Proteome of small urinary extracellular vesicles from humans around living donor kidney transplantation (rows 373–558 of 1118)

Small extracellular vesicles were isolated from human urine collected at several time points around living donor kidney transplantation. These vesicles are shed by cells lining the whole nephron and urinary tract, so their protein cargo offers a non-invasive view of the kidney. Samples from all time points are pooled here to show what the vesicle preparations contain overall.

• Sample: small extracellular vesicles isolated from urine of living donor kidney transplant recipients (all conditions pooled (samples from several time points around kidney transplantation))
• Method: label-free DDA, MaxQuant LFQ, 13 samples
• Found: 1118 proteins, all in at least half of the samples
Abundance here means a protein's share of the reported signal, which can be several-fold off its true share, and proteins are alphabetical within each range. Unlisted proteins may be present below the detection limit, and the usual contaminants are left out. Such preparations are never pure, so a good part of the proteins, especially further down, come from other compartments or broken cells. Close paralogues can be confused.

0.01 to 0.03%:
• A2M – Alpha-2-macroglobulin [P01023]  known location: secreted
• ACO1 – Cytoplasmic aconitate hydratase [P21399]  known location: cytoplasm and cytosol
• ACTR3 – Actin-related protein 3 [P61158]  known location: cytoplasm and cytoskeleton
• ADH5 – Alcohol dehydrogenase class-3 [P11766]  known location: cytoplasm
• AHCY – Adenosylhomocysteinase [P23526]  known location: cytoplasm and melanosome
• AKR1C3 – Aldo-keto reductase family 1 member C3 [P42330]  known location: cytoplasm
• ALDH1A1 – Aldehyde dehydrogenase 1A1 [P00352]  known location: cytoplasm and cytosol
• ALDH1L1 – Cytosolic 10-formyltetrahydrofolate dehydrogenase [O75891]  known location: cytoplasm and cytosol
• ALDH9A1 – 4-trimethylaminobutyraldehyde dehydrogenase [P49189]  known location: cytoplasm and cytosol
• AMY2A – Pancreatic alpha-amylase [P04746]  known location: secreted and extracellular space
• ANKFY1 – Rabankyrin-5 [Q9P2R3]  known location: cytoplasm and endosome membrane
• ANXA3 – Annexin A3 [P12429]
• AOC1 – Diamine oxidase [copper-containing] [P19801]  known location: secreted and extracellular space
• APPL1 – DCC-interacting protein 13-alpha [Q9UKG1]  known location: early endosome membrane and nucleus
• APPL2 – DCC-interacting protein 13-beta [Q8NEU8]  known location: early endosome membrane and nucleus
• ARF1/ARF3 – ADP-ribosylation factor 1 [P84077]  known location: Golgi and synapse
• ARHGDIA – Rho GDP-dissociation inhibitor 1 [P52565]  known location: cytoplasm
• ARRDC1 – Arrestin domain-containing protein 1 [Q8N5I2]  known location: cell membrane
• ARSF – Arylsulfatase F [P54793]  known location: secreted
• ATP6V0A4 – V-type proton ATPase 116 kDa subunit a 4 [Q9HBG4]  known location: apical cell membrane and basolateral cell membrane
• ATP6V0D1 – V-type proton ATPase subunit d 1 [P61421]  known location: membrane and lysosome
• ATP6V1E1 – V-type proton ATPase subunit E 1 [P36543]  known location: apical cell membrane and cytoplasmic vesicle
• ATP6V1G1 – V-type proton ATPase subunit G 1 [O75348]  known location: apical cell membrane
• ATP6V1H – V-type proton ATPase subunit H [Q9UI12]  known location: cytoplasmic vesicle and clathrin-coated vesicle membrane
• AZGP1 – Zinc-alpha-2-glycoprotein [P25311]  known location: secreted
• BAIAP2L1 – BAR/IMD domain-containing adapter protein 2-like 1 [Q9UHR4]  known location: cytoplasm and cytoskeleton
• BDH2 – Dehydrogenase/reductase SDR family member 6 [Q9BUT1]  known location: cytoplasm
• BGN – Biglycan [P21810]  known location: secreted and extracellular space
• C1RL – Complement C1r subcomponent-like protein [Q9NZP8]  known location: secreted
• C9 – Complement component C9 [P02748]  known location: secreted and target cell membrane
• CA1 – Carbonic anhydrase 1 [P00915]  known location: cytoplasm
• CALB1 – Calbindin [P05937]
• CAPN1 – Calpain-1 catalytic subunit [P07384]  known location: cytoplasm and cell membrane
• CAPZA2 – F-actin-capping protein subunit alpha-2 [P47755]
• CAPZB – F-actin-capping protein subunit beta [P47756]  known location: cytoplasm and cytoskeleton
• CD177 – CD177 antigen [Q8N6Q3]  known location: cell membrane and membrane raft
• CEL – Bile salt-activated lipase [P19835]  known location: secreted
• CFD – Complement factor D [P00746]  known location: secreted
• CHMP4A – Charged multivesicular body protein 4a [Q9BY43]  known location: cytoplasmic vesicle membrane and late endosome membrane
• CHMP4C – Charged multivesicular body protein 4c [Q96CF2]  known location: cytoplasm and cytosol
• CILP2 – Cartilage intermediate layer protein 2 [Q8IUL8]  known location: secreted and extracellular space
• COL4A2 – Collagen alpha-2(IV) chain [P08572]  known location: secreted and extracellular space
• COL6A3 – Collagen alpha-3(VI) chain [P12111]  known location: secreted and extracellular space
• CPE – Carboxypeptidase E [P16870]  known location: cytoplasmic vesicle and secretory vesicle
• CPNE8 – Copine-8 [Q86YQ8]
• CPVL – Probable serine carboxypeptidase CPVL [Q9H3G5]
• CRB2 – Protein crumbs homolog 2 [Q5IJ48]  known location: apical cell membrane and cytoplasm
• CRYL1 – Lambda-crystallin homolog [Q9Y2S2]  known location: cytoplasm
• CRYM – Ketimine reductase mu-crystallin [Q14894]  known location: cytoplasm
• CTSB – Cathepsin B [P07858]  known location: lysosome and melanosome
• CYFIP1 – Cytoplasmic FMR1-interacting protein 1 [Q7L576]  known location: cytoplasm and perinuclear region
• CYSTM1 – Cysteine-rich and transmembrane domain-containing protein 1 [Q9H1C7]  known location: membrane
• DCXR – L-xylulose reductase [Q7Z4W1]  known location: membrane
• DDAH1 – N(G),N(G)-dimethylarginine dimethylaminohydrolase 1 [O94760]
• DNASE1 – Deoxyribonuclease-1 [P24855]  known location: secreted and zymogen granule
• DPP7 – Dipeptidyl peptidase 2 [Q9UHL4]  known location: lysosome and cytoplasmic vesicle
• DSTN – Destrin [P60981]
• EIF6 – Eukaryotic translation initiation factor 6 [P56537]  known location: cytoplasm and nucleus
• EVPL – Envoplakin [Q92817]  known location: cell junction and desmosome
• FAM151A – Protein FAM151A [Q8WW52]  known location: membrane
• FASN – Fatty acid synthase [P49327]  known location: cytoplasm and melanosome
• FLOT2 – Flotillin-2 [Q14254]  known location: cell membrane and membrane
• FOLR1 – Folate receptor alpha [P15328]  known location: cell membrane and apical cell membrane
• FREM2 – FRAS1-related extracellular matrix protein 2 [Q5SZK8]  known location: cell membrane
• FTCD – Formimidoyltransferase-cyclodeaminase [O95954]  known location: cytoplasm and cytosol
• GAA – Lysosomal alpha-glucosidase [P10253]  known location: lysosome
• GAS6 – Growth arrest-specific protein 6 [Q14393]  known location: secreted
• GGT6 – Glutathione hydrolase 6 [Q6P531]  known location: membrane
• GNG5 – Guanine nucleotide-binding protein G(I)/G(S)/G(O) subunit gamma-5 [P63218]  known location: cell membrane
• GNG7 – Guanine nucleotide-binding protein G(I)/G(S)/G(O) subunit gamma-7 [O60262]  known location: cell membrane
• GPC3 – Glypican-3 [P51654]  known location: cell membrane
• GRB2 – Growth factor receptor-bound protein 2 [P62993]  known location: nucleus and cytoplasm
• H1-4/H1-3 – Histone H1.4 [P10412]  known location: nucleus and chromosome
• HMCN1 – Hemicentin-1 [Q96RW7]  known location: secreted and extracellular space
• HRAS – GTPase HRas [P01112]  known location: cell membrane and Golgi
• HSPA2 – Heat shock-related 70 kDa protein 2 [P54652]  known location: cytoplasm and cytoskeleton
• HSPA5 – Endoplasmic reticulum chaperone BiP [P11021]  known location: endoplasmic reticulum and melanosome
• IGHG4 – Immunoglobulin heavy constant gamma 4 [P01861]  known location: secreted and cell membrane
• IGHV3-74 – Immunoglobulin heavy variable 3-74 [A0A0B4J1X5]  known location: secreted and cell membrane
• IGKV2-30/IGKV2D-30 – Immunoglobulin kappa variable 2-30 [P06310]  known location: secreted and cell membrane
• IGSF8 – Immunoglobulin superfamily member 8 [Q969P0]  known location: cell membrane
• IQGAP1 – Ras GTPase-activating-like protein IQGAP1 [P46940]  known location: cell membrane and nucleus
• ISLR – Immunoglobulin superfamily containing leucine-rich repeat protein [O14498]  known location: secreted
• ITGA3 – Integrin alpha-3 [P26006]  known location: cell membrane and cell projection
• KHK – Ketohexokinase [P50053]
• KIF3B – Kinesin-like protein KIF3B [O15066]  known location: cytoplasm and cytoskeleton
• LTF – Lactotransferrin [P02788]  known location: secreted and cytoplasmic granule
• LYN – Tyrosine-protein kinase Lyn [P07948]  known location: cell membrane and nucleus
• LYZ – Lysozyme C [P61626]  known location: secreted
• MGAM – Maltase-glucoamylase [O43451]  known location: apical cell membrane
• MT1G/MT1A/MT2A – Metallothionein-1G [P13640]
• MTHFD1 – C-1-tetrahydrofolate synthase, cytoplasmic [P11586]  known location: cytoplasm
• MUC5AC – Mucin-5AC [P98088]  known location: secreted
• MYH14 – Myosin-14 [Q7Z406]
• MYO1B – Unconventional myosin-Ib [O43795]
• NDRG1 – Protein NDRG1 [Q92597]  known location: cytoplasm and cytosol
• NPHS1 – Nephrin [O60500]  known location: cell membrane
• OCC1 – Overexpressed in colon carcinoma 1 protein [Q8TAD7]
• PALS1 – Protein PALS1 [Q8N3R9]  known location: Golgi and cell membrane
• PBLD – Phenazine biosynthesis-like domain-containing protein [P30039]
• PCBP1 – Poly(rC)-binding protein 1 [Q15365]  known location: nucleus and cytoplasm
• PCDH1 – Protocadherin-1 [Q08174]  known location: cell junction and cell membrane
• PCK1 – Phosphoenolpyruvate carboxykinase, cytosolic [GTP] [P35558]  known location: cytoplasm and cytosol
• PEF1 – Peflin [Q9UBV8]  known location: cytoplasm and endoplasmic reticulum
• PFN1 – Profilin-1 [P07737]  known location: cytoplasm and cytoskeleton
• PGLYRP2 – N-acetylmuramoyl-L-alanine amidase [Q96PD5]  known location: secreted and membrane
• PHGDH – D-3-phosphoglycerate dehydrogenase [O43175]
• PHPT1 – 14 kDa phosphohistidine phosphatase [Q9NRX4]  known location: cytoplasm
• PKD2 – Polycystin-2 [Q13563]  known location: cell projection and cilium membrane
• PPIB – Peptidyl-prolyl cis-trans isomerase B [P23284]  known location: virion and endoplasmic reticulum
• PPL – Periplakin [O60437]  known location: cell junction and desmosome
• PRDX2 – Peroxiredoxin-2 [P32119]  known location: cytoplasm
• PROCR – Endothelial protein C receptor [Q9UNN8]  known location: membrane
• PRPF40A – Pre-mRNA-processing factor 40 homolog A [O75400]  known location: nucleus
• PTTG1IP – Pituitary tumor-transforming gene 1 protein-interacting protein [P53801]  known location: membrane and cytoplasm
• RAB21 – Ras-related protein Rab-21 [Q9UL25]  known location: endoplasmic reticulum and Golgi
• RAB3D – Ras-related protein Rab-3D [O95716]  known location: cell membrane
• RAB5B – Ras-related protein Rab-5B [P61020]  known location: cell membrane and early endosome membrane
• RAB6A/RAB6B – Ras-related protein Rab-6A [P20340]  known location: Golgi and cytoplasmic vesicle
• RAB8A – Ras-related protein Rab-8A [P61006]  known location: cell membrane and Golgi
• RALA – Ras-related protein Ral-A [P11233]  known location: cell membrane and cleavage furrow
• RAPGEF3 – Rap guanine nucleotide exchange factor 3 [O95398]  known location: endomembrane system
• RHCG – Ammonium transporter Rh type C [Q9UBD6]  known location: cell membrane and apical cell membrane
• RHOG – Rho-related GTP-binding protein RhoG [P84095]  known location: cell membrane
• RNH1 – Ribonuclease inhibitor [P13489]  known location: cytoplasm and nucleus
• RPL13 – Large ribosomal subunit protein eL13 [P26373]  known location: cytoplasm
• RPL14 – Large ribosomal subunit protein eL14 [P50914]  known location: cytoplasm
• RPL23A – Large ribosomal subunit protein uL23 [P62750]  known location: cytoplasm and nucleus
• RPL28 – Large ribosomal subunit protein eL28 [P46779]  known location: cytoplasm
• RPL30 – Large ribosomal subunit protein eL30 [P62888]  known location: cytoplasm
• RPL31 – Large ribosomal subunit protein eL31 [P62899]  known location: cytoplasm
• RPL9 – Large ribosomal subunit protein uL6 [P32969]  known location: cytoplasm
• RPS7 – Small ribosomal subunit protein eS7 [P62081]  known location: cytoplasm and cytoskeleton
• S100A8 – Protein S100-A8 [P05109]  known location: secreted and cytoplasm
• SDC4 – Syndecan-4 [P31431]  known location: membrane and secreted
• SEMA5A – Semaphorin-5A [Q13591]  known location: membrane
• SERPINA4 – Kallistatin [P29622]  known location: secreted
• SERPINA7 – Thyroxine-binding globulin [P05543]  known location: secreted
• SERPINC1 – Antithrombin-III [P01008]  known location: secreted and extracellular space
• SFN – 14-3-3 protein sigma [P31947]  known location: cytoplasm and nucleus
• SH3BP4 – SH3 domain-binding protein 4 [Q9P0V3]  known location: membrane and clathrin-coated pit
• SLC22A2 – Solute carrier family 22 member 2 [O15244]  known location: basolateral cell membrane and basal cell membrane
• SLC22A8 – Organic anion transporter 3 [Q8TCC7]  known location: basolateral cell membrane
• SLC23A1 – Solute carrier family 23 member 1 [Q9UHI7]  known location: cell membrane
• SLC26A4 – Pendrin [O43511]  known location: cell membrane and apical cell membrane
• SLC3A1 – Amino acid transporter heavy chain SLC3A1 [Q07837]  known location: cell membrane and apical cell membrane
• SLC47A1 – Multidrug and toxin extrusion protein 1 [Q96FL8]  known location: cell membrane and apical cell membrane
• SLC4A4 – Electrogenic sodium bicarbonate cotransporter 1 [Q9Y6R1]  known location: basolateral cell membrane and cell membrane
• SLC5A10 – Sodium/mannose cotransporter SLC5A10 [A0PJK1]  known location: apical cell membrane
• SLCO4C1 – Solute carrier organic anion transporter family member 4C1 [Q6ZQN7]  known location: basolateral cell membrane
• SLK – STE20-like serine/threonine-protein kinase [Q9H2G2]  known location: cytoplasm
• SNX18 – Sorting nexin-18 [Q96RF0]  known location: endomembrane system and endosome membrane
• SPAST – Spastin [Q9UBP0]  known location: membrane and endoplasmic reticulum
• SPINT2 – Kunitz-type protease inhibitor 2 [O43291]  known location: cell membrane and cytoplasm
• SRI – Sorcin [P30626]  known location: cytoplasm and sarcoplasmic reticulum membrane
• SRRM2 – Serine/arginine repetitive matrix protein 2 [Q9UQ35]  known location: nucleus
• SRSF7 – Serine/arginine-rich splicing factor 7 [Q16629]  known location: nucleus and cytoplasm
• ST13/ST13P5/ST13P4 – Hsc70-interacting protein [P50502]  known location: cytoplasm
• STAMBP – STAM-binding protein [O95630]  known location: nucleus and membrane
• STK24 – Serine/threonine-protein kinase 24 [Q9Y6E0]  known location: cytoplasm and nucleus
• STRADB – STE20-related kinase adapter protein beta [Q9C0K7]  known location: nucleus and cytoplasm
• STX3 – Syntaxin-3 [Q13277]  known location: apical cell membrane and nucleus
• STX7 – Syntaxin-7 [O15400]  known location: early endosome membrane
• TAOK1 – Serine/threonine-protein kinase TAO1 [Q7L7X3]  known location: cytoplasm
• TCOF1 – Treacle protein [Q13428]  known location: nucleus and nucleolus
• TGFBR3 – Transforming growth factor beta receptor type 3 [Q03167]  known location: cell membrane and secreted
• TGM4 – Protein-glutamine gamma-glutamyltransferase 4 [P49221]
• TKT – Transketolase [P29401]
• TMEM192 – Transmembrane protein 192 [Q8IY95]  known location: lysosome and late endosome
• TMSB4X – Thymosin beta-4 [P62328]  known location: cytoplasm and cytoskeleton
• TRPV5 – Transient receptor potential cation channel subfamily V member 5 [Q9NQA5]  known location: apical cell membrane
• TSPAN6 – Tetraspanin-6 [O43657]  known location: membrane
• TTYH3 – Protein tweety homolog 3 [Q9C0H2]  known location: cell membrane
• TUBB – Tubulin beta chain [P07437]  known location: cytoplasm and cytoskeleton
• TXN – Thioredoxin [P10599]  known location: nucleus and cytoplasm
• ULK3 – Serine/threonine-protein kinase ULK3 [Q6PHR2]  known location: cytoplasm
• UPK1A – Uroplakin-1a [O00322]  known location: membrane
• UPK2 – Uroplakin-2 [O00526]  known location: cell membrane
• VAMP8 – Vesicle-associated membrane protein 8 [Q9BV40]  known location: lysosome and early endosome membrane
• VAT1 – Synaptic vesicle membrane protein VAT-1 homolog [Q99536]  known location: cytoplasm and mitochondrion
• VDAC1 – Non-selective voltage-gated ion channel VDAC1 [P21796]  known location: mitochondrion and cell membrane
• VPS36 – Vacuolar protein-sorting-associated protein 36 [Q86VN1]  known location: cytoplasm and endosome
• VPS37B – Vacuolar protein sorting-associated protein 37B [Q9H9H4]  known location: late endosome membrane
• XRCC5 – X-ray repair cross-complementing protein 5 [P13010]  known location: nucleus and nucleolus
• YWHAQ – 14-3-3 protein theta [P27348]  known location: cytoplasm
• ZDHHC1 – Palmitoyltransferase ZDHHC1 [Q8WTX9]  known location: endosome membrane and endoplasmic reticulum